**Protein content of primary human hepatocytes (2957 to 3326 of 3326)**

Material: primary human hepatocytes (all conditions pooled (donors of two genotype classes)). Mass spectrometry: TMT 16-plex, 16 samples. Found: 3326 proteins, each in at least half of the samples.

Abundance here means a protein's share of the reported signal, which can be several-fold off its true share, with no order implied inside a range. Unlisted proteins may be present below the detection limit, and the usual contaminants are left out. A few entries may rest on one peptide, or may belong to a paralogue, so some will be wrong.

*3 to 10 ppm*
gene name	protein name
ARHGEF10L	Rho guanine nucleotide exchange factor 10-like protein
DNAJC10	DnaJ homolog subfamily C member 10
ELP1	Elongator complex protein 1
GOLM2	Protein GOLM2
GTF2A2	Transcription initiation factor IIA subunit 2
LIMS1	LIM and senescent cell antigen-like-containing domain protein 1
LRATD2	Protein LRATD2
NDUFAF3	NADH dehydrogenase [ubiquinone] 1 alpha subcomplex assembly factor 3
PGP	Glycerol-3-phosphate phosphatase
RAB3GAP1	Rab3 GTPase-activating protein catalytic subunit
SNED1	Sushi, nidogen and EGF-like domain-containing protein 1
TSPO	Translocator protein
YTHDF1	YTH domain-containing family protein 1

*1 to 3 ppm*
gene	name
ABHD2	Monoacylglycerol lipase ABHD2
ACOT12	Acetyl-coenzyme A thioesterase
ACTBL2	Beta-actin-like protein 2
AFG2A	ATPase family gene 2 protein homolog A
AGTRAP	Type-1 angiotensin II receptor-associated protein
AIP	AH receptor-interacting protein
AKTIP	AKT-interacting protein
ALG14	UDP-N-acetylglucosamine transferase subunit ALG14
ALG2	Alpha-1,3/1,6-mannosyltransferase ALG2
ALG6	Dolichyl pyrophosphate Man9GlcNAc2 alpha-1,3-glucosyltransferase
ALKBH7	Alpha-ketoglutarate-dependent dioxygenase alkB homolog 7, mitochondrial
ANKRD35	Ankyrin repeat domain-containing protein 35
ANXA9	Annexin A9
AP3S1	AP-3 complex subunit sigma-1
ARHGEF12	Rho guanine nucleotide exchange factor 12
ARL6IP4	ADP-ribosylation factor-like protein 6-interacting protein 4
ATP13A1	Endoplasmic reticulum transmembrane helix translocase
ATP5MF	ATP synthase F(0) complex subunit f, mitochondrial
ATXN10	Ataxin-10
ATXN2	Ataxin-2
B4GALT1	Beta-1,4-galactosyltransferase 1
BAG1	BAG family molecular chaperone regulator 1
BCAM	Basal cell adhesion molecule
BOP1	Ribosome biogenesis protein BOP1
BPI	Bactericidal permeability-increasing protein
BRI3BP	BRI3-binding protein
BRIP1	Fanconi anemia group J protein
BUD31	Protein BUD31 homolog
C2CD5	C2 domain-containing protein 5
C4BPB	C4b-binding protein beta chain
CAMK1D	Calcium/calmodulin-dependent protein kinase type 1D
CCDC167	Coiled-coil domain-containing protein 167
CCZ1B	Vacuolar fusion protein CCZ1 homolog B
CDC23	Cell division cycle protein 23 homolog
CDK11B	Cyclin-dependent kinase 11B
CERS4	Ceramide synthase 4
CFAP53	Cilia- and flagella-associated protein 53
CHCHD6	MICOS complex subunit MIC25
CHMP1A	Charged multivesicular body protein 1a
CHMP4A	Charged multivesicular body protein 4a
CIAO2A	Cytosolic iron-sulfur assembly component 2A
CLCN7	H(+)/Cl(-) exchange transporter 7
CLN8	Protein CLN8
CNNM1	Metal transporter CNNM1
COMMD1	COMM domain-containing protein 1
COMMD10	COMM domain-containing protein 10
COPG2	Coatomer subunit gamma-2
COX15	Heme A synthase COX15
CRELD1	Protein disulfide isomerase CRELD1
CRLF2	Cytokine receptor-like factor 2
CSTF2T	Cleavage stimulation factor subunit 2 tau variant
CTBS	Di-N-acetylchitobiase
CTSF	Cathepsin F
CWC27	Spliceosome-associated protein CWC27 homolog
CYP4F12	Cytochrome P450 4F12
DCAF11	DDB1- and CUL4-associated factor 11
DCTN4	Dynactin subunit 4
DDX39A	ATP-dependent RNA helicase DDX39A
DHFR	Dihydrofolate reductase
DHX30	ATP-dependent RNA helicase DHX30
DICER1	Endoribonuclease Dicer
DNAJB6	DnaJ homolog subfamily B member 6
DSC2	Desmocollin-2
EDC4	Enhancer of mRNA-decapping protein 4
EIF2D	Eukaryotic translation initiation factor 2D
ELMO1	Engulfment and cell motility protein 1
ELP2	Elongator complex protein 2
EMC4	ER membrane protein complex subunit 4
EML3	Echinoderm microtubule-associated protein-like 3
ERI3	ERI1 exoribonuclease 3
EVL	Ena/VASP-like protein
EXOSC7	Exosome complex component RRP42
FAM114A2	Protein FAM114A2
FARS2	Phenylalanine--tRNA ligase, mitochondrial
FBH1	F-box DNA helicase 1
FGD4	FYVE, RhoGEF and PH domain-containing protein 4
FLAD1	FAD synthase
FOCAD	Focadhesin
FTSJ3	pre-rRNA 2'-O-ribose RNA methyltransferase FTSJ3
FYTTD1	UAP56-interacting factor
GADD45GIP1	Large ribosomal subunit protein mL64
GAK	Cyclin-G-associated kinase
GBA1	Lysosomal acid glucosylceramidase
GHDC	GH3 domain-containing protein
GIPC2	PDZ domain-containing protein GIPC2
GLOD5	Glyoxalase domain-containing protein 5
GNL1	Guanine nucleotide-binding protein-like 1
GNL3L	Guanine nucleotide-binding protein-like 3-like protein
GOLGA7	Golgin subfamily A member 7
GOLT1A	Vesicle transport protein GOT1A
GPD2	Glycerol-3-phosphate dehydrogenase, mitochondrial
GPNMB	Transmembrane glycoprotein NMB
GRB14	Growth factor receptor-bound protein 14
HAX1	HCLS1-associated protein X-1
HCCS	Holocytochrome c-type synthase
HELZ2	3'-5' exoribonuclease HELZ2
HEXIM1	Protein HEXIM1
HINT3	Adenosine 5'-monophosphoramidase HINT3
HKDC1	Hexokinase HKDC1
HSPG2	Basement membrane-specific heparan sulfate proteoglycan core protein
IFIT3	Interferon-induced protein with tetratricopeptide repeats 3
IGFBP4	Insulin-like growth factor-binding protein 4
IQGAP1	Ras GTPase-activating-like protein IQGAP1
KIAA0319L	Dyslexia-associated protein KIAA0319-like protein
KIF26B	Kinesin-like protein KIF26B
LDLRAP1	Low density lipoprotein receptor adapter protein 1
LYRM2	LYR motif-containing protein 2
MAGI1	Membrane-associated guanylate kinase, WW and PDZ domain-containing protein 1
MAN2B2	Epididymis-specific alpha-mannosidase
MAP2K3	Dual specificity mitogen-activated protein kinase kinase 3
MAP3K20	Mitogen-activated protein kinase kinase kinase 20
Mgu	Uroporphyrinogen-III synthase
MIPEP	Mitochondrial intermediate peptidase
MOB1B	MOB kinase activator 1B
MOCS3	Adenylyltransferase and sulfurtransferase MOCS3
MRPL50	Large ribosomal subunit protein mL50
MRPS15	Small ribosomal subunit protein uS15m
MRPS2	Small ribosomal subunit protein uS2m
MTOR	Serine/threonine-protein kinase mTOR
MTSS1	Protein MTSS 1
MYD88	Myeloid differentiation primary response protein MyD88
MYO7A	Unconventional myosin-VIIa
NAA10	N-alpha-acetyltransferase 10
NAGLU	Alpha-N-acetylglucosaminidase
NCOA5	Nuclear receptor coactivator 5
NID1	Nidogen-1
NOP16	Nucleolar protein 16
NOS1AP	Carboxyl-terminal PDZ ligand of neuronal nitric oxide synthase protein
NPEPL1	Probable aminopeptidase NPEPL1
NRIP1	Nuclear receptor-interacting protein 1
NTMT1	N-terminal Xaa-Pro-Lys N-methyltransferase 1
NUDT19	Acyl-coenzyme A diphosphatase NUDT19
NUP155	Nuclear pore complex protein Nup155
NUP160	Nuclear pore complex protein Nup160
NUP88	Nuclear pore complex protein Nup88
NXT2	NTF2-related export protein 2
OCLN	Occludin
OGN	Mimecan
OXR1	Oxidation resistance protein 1
P3H1	Prolyl 3-hydroxylase 1
PAF1	RNA polymerase II-associated factor 1 homolog
PARP12	Protein mono-ADP-ribosyltransferase PARP12
PARP14	Protein mono-ADP-ribosyltransferase PARP14
PAWR	PRKC apoptosis WT1 regulator protein
PBXIP1	Pre-B-cell leukemia transcription factor-interacting protein 1
PCID2	PCI domain-containing protein 2
PDK3	[Pyruvate dehydrogenase (acetyl-transferring)] kinase isozyme 3, mitochondrial
PEX2	Peroxisome biogenesis factor 2
PEX6	Peroxisomal ATPase PEX6
PFAS	Phosphoribosylformylglycinamidine synthase
PGGT1B	Geranylgeranyl transferase type-1 subunit beta
PHLDB2	Pleckstrin homology-like domain family B member 2
PHPT1	14 kDa phosphohistidine phosphatase
PIGQ	Phosphatidylinositol N-acetylglucosaminyltransferase subunit Q
PIGS	GPI-anchor transamidase component PIGS
PIKFYVE	1-phosphatidylinositol 3-phosphate 5-kinase
PLXNB1	Plexin-B1
POLR2E	DNA-directed RNA polymerases I, II, and III subunit RPABC1
PPAT	Amidophosphoribosyltransferase
PPIC	Peptidyl-prolyl cis-trans isomerase C
PPIE	Peptidyl-prolyl cis-trans isomerase E
PPIP5K2	Inositol hexakisphosphate and diphosphoinositol-pentakisphosphate kinase 2
PPP1R12A	Protein phosphatase 1 regulatory subunit 12A
PPP6R3	Serine/threonine-protein phosphatase 6 regulatory subunit 3
PPWD1	Peptidylprolyl isomerase domain and WD repeat-containing protein 1
PRCP	Lysosomal Pro-X carboxypeptidase
PRKAR1B	cAMP-dependent protein kinase type I-beta regulatory subunit
PRKG2	cGMP-dependent protein kinase 2
PRRC2A	Protein PRRC2A
PSMF1	Proteasome inhibitor PI31 subunit
PTPN1	Tyrosine-protein phosphatase non-receptor type 1
PURB	Transcriptional regulator protein Pur-beta
PVR	Poliovirus receptor
PXN	Paxillin
RAB3GAP2	Rab3 GTPase-activating protein non-catalytic subunit
RAB8B	Ras-related protein Rab-8B
RAD23A	UV excision repair protein RAD23 homolog A
RARS2	Probable arginine--tRNA ligase, mitochondrial
RBM10	RNA-binding protein 10
RBM12	RNA-binding protein 12
RBPMS	RNA-binding protein with multiple splicing
RELCH	RAB11-binding protein RELCH
REPIN1	DNA-binding protein REPIN1
RETN	Resistin
RHPN2	Rhophilin-2
RNF123	E3 ubiquitin-protein ligase RNF123
RNF170	E3 ubiquitin-protein ligase RNF170
RPP30	Ribonuclease P protein subunit p30
RPRD1B	Regulation of nuclear pre-mRNA domain-containing protein 1B
RRAGD	Ras-related GTP-binding protein D
RSL24D1	Probable ribosome biogenesis protein RLP24
RTP3	Receptor-transporting protein 3
RUVBL2	RuvB-like 2
RWDD4	RWD domain-containing protein 4
SAFB2	Scaffold attachment factor B2
SCAF4	SR-related and CTD-associated factor 4
SDAD1	Protein SDA1 homolog
SELENOT	Thioredoxin reductase-like selenoprotein T
SEPHS2	Selenide, water dikinase 2
SERPINB8	Serpin B8
SETD3	Actin-histidine N-methyltransferase
SETD7	Histone-lysine N-methyltransferase SETD7
SIPA1L2	Signal-induced proliferation-associated 1-like protein 2
SIRPA	Tyrosine-protein phosphatase non-receptor type substrate 1
SKIC2	Superkiller complex protein 2
SLC10A1	Hepatic sodium/bile acid cotransporter
SLC2A1	Solute carrier family 2, facilitated glucose transporter member 1
SLC35C1	GDP-fucose transporter 1
SLC38A10	Solute carrier family 38 member 10
SLC6A12	Sodium- and chloride-dependent betaine transporter
SLC7A2	Cationic amino acid transporter 2
SLK	STE20-like serine/threonine-protein kinase
SMAD2	Mothers against decapentaplegic homolog 2
SMIM20	Small integral membrane protein 20
SNAP29	Synaptosomal-associated protein 29
SNAPIN	SNARE-associated protein Snapin
SNX17	Sorting nexin-17
SORL1	Sortilin-related receptor
SPATC1L	Speriolin-like protein
SPTLC1	Serine palmitoyltransferase 1
SRD5A2	3-oxo-5-alpha-steroid 4-dehydrogenase 2
SREK1	Splicing regulatory glutamine/lysine-rich protein 1
ST3GAL6	Type 2 lactosamine alpha-2,3-sialyltransferase
STAMBP	STAM-binding protein
STMN2	Stathmin-2
STXBP2	Syntaxin-binding protein 2
SYNGR2	Synaptogyrin-2
TAP2	Antigen peptide transporter 2
TAPBP	Tapasin
TCAF1	TRPM8 channel-associated factor 1
TCEA3	Transcription elongation factor A protein 3
TES	Testin
TET1	Methylcytosine dioxygenase TET1
TEX264	Testis-expressed protein 264
TGFB1	Transforming growth factor beta-1 proprotein
THBS4	Thrombospondin-4
TIMM29	Mitochondrial import inner membrane translocase subunit Tim29
TIMP1	Metalloproteinase inhibitor 1
TIPRL	TIP41-like protein
TM4SF5	Transmembrane 4 L6 family member 5
TM9SF1	Transmembrane 9 superfamily member 1
TMBIM6	Bax inhibitor 1
TMEM160	Transmembrane protein 160
TMEM179B	Transmembrane protein 179B
TMEM238	Transmembrane protein 238
TMTC3	Protein O-mannosyl-transferase TMTC3
TNPO3	Transportin-3
TNS1	Tensin-1
TOR1A	Torsin-1A
TRAPPC1	Trafficking protein particle complex subunit 1
TRIM56	E3 ubiquitin-protein ligase TRIM56
TRIP6	Thyroid receptor-interacting protein 6
TRMT112	Multifunctional methyltransferase subunit TRM112-like protein
TRNT1	CCA tRNA nucleotidyltransferase 1, mitochondrial
TRPS1	Zinc finger transcription factor Trps1
TSKU	Tsukushi
TSPAN6	Tetraspanin-6
TSPY9	Testis-specific Y-encoded protein 9
TTPAL	Alpha-tocopherol transfer protein-like
TVP23C	Golgi apparatus membrane protein TVP23 homolog C
TXNDC11	Thioredoxin domain-containing protein 11
UBA52	Ubiquitin-ribosomal protein eL40 fusion protein
UBE2G1	Ubiquitin-conjugating enzyme E2 G1
UBE3A	Ubiquitin-protein ligase E3A
UBL4A	Ubiquitin-like protein 4A
UBXN7	UBX domain-containing protein 7
UNC79	Protein unc-79 homolog
UPF3B	Regulator of nonsense transcripts 3B
VASH2	Tubulinyl-Tyr carboxypeptidase 2
VCPIP1	Deubiquitinating protein VCPIP1
VPS13C	Intermembrane lipid transfer protein VPS13C
VPS33B	Vacuolar protein sorting-associated protein 33B
VPS36	Vacuolar protein-sorting-associated protein 36
VPS51	Vacuolar protein sorting-associated protein 51 homolog
VPS54	Vacuolar protein sorting-associated protein 54
WNK1	Serine/threonine-protein kinase WNK1
YIPF6	Protein YIPF6
ZC3HC1	Zinc finger C3HC-type protein 1
ZDHHC3	Palmitoyltransferase ZDHHC3
ZNF330	Zinc finger protein 330
ZNRF2	E3 ubiquitin-protein ligase ZNRF2

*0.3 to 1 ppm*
gene	protein name
ABCD1	ATP-binding cassette sub-family D member 1
ABLIM1	Actin-binding LIM protein 1
ADISSP	Adipose-secreted signaling protein
ANKRD17	Ankyrin repeat domain-containing protein 17
ANO10	Anoctamin-10
ARHGEF26	Rho guanine nucleotide exchange factor 26
AVEN	Cell death regulator Aven
BAG3	BAG family molecular chaperone regulator 3
BSDC1	BSD domain-containing protein 1
CA1	Carbonic anhydrase 1
CACFD1	Calcium channel flower homolog
CDH2	Cadherin-2
CYBB	NADPH oxidase 2
DFFA	DNA fragmentation factor subunit alpha
DMAC2	Distal membrane-arm assembly complex protein 2
DOC2A	Double C2-like domain-containing protein alpha
FAM241B	Protein FAM241B
FPGS	Folylpolyglutamate synthase, mitochondrial
GBP2	Guanylate-binding protein 2
GFER	FAD-linked sulfhydryl oxidase ALR
GGA1	ADP-ribosylation factor-binding protein GGA1
HDGFL2	Hepatoma-derived growth factor-related protein 2
ITGB5	Integrin beta-5
KIFC3	Kinesin-like protein KIFC3
LIMD1	LIM domain-containing protein 1
LYAR	Cell growth-regulating nucleolar protein
MAN2C1	Alpha-mannosidase 2C1
MAPKAPK2	MAP kinase-activated protein kinase 2
MICAL3	[F-actin]-monooxygenase MICAL3
MLXIP	MLX-interacting protein
MRPS25	Small ribosomal subunit protein mS25
MRPS27	Small ribosomal subunit protein mS27
MRPS33	Small ribosomal subunit protein mS33
MT-ND4	NADH-ubiquinone oxidoreductase chain 4
NECAP2	Adaptin ear-binding coat-associated protein 2
NUP58	Nucleoporin p58/p45
PCOLCE	Procollagen C-endopeptidase enhancer 1
PISD	Phosphatidylserine decarboxylase proenzyme, mitochondrial
PPP6C	Serine/threonine-protein phosphatase 6 catalytic subunit
PRPF3	U4/U6 small nuclear ribonucleoprotein Prp3
PSMG4	Proteasome assembly chaperone 4
PTDSS2	Phosphatidylserine synthase 2
QRSL1	Glutamyl-tRNA(Gln) amidotransferase subunit A, mitochondrial
RFTN1	Raftlin
RHBDF2	Inactive rhomboid protein 2
RIOK2	Serine/threonine-protein kinase RIO2
SDHAF1	Succinate dehydrogenase assembly factor 1, mitochondrial
SERF2	Small EDRK-rich factor 2
SERPINA5	Plasma serine protease inhibitor
SLC25A25	Mitochondrial adenyl nucleotide antiporter SLC25A25
SMAP	Small acidic protein
SMARCC1	SWI/SNF complex subunit SMARCC1
SPAG7	Sperm-associated antigen 7
SPARC	SPARC
SPATA31H1	Spermatogenesis-associated protein 31H1
THNSL2	Threonine synthase-like 2
TJP3	Tight junction protein ZO-3
TLCD4	TLC domain-containing protein 4
TMEM176A	Transmembrane protein 176A
TMEM63A	Mechanosensitive cation channel TMEM63A
TNKS	Poly [ADP-ribose] polymerase tankyrase-1
TSPAN9	Tetraspanin-9
TXN2	Thioredoxin, mitochondrial
USE1	Vesicle transport protein USE1
WASF2	Actin-binding protein WASF2
WBP4	WW domain-binding protein 4
WDR59	GATOR2 complex protein WDR59

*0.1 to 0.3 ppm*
symbol	name
APOA5	Apolipoprotein A-V
CHM	Rab proteins geranylgeranyltransferase component A 1
CNNM2	Metal transporter CNNM2
CYP2A13	Cytochrome P450 2A13
IRF2BP2	Interferon regulatory factor 2-binding protein 2
MX2	Interferon-induced GTP-binding protein Mx2
NUPR1	Nuclear protein 1
PWWP2B	PWWP domain-containing protein 2B
TMEM86B	Lysoplasmalogenase TMEM86B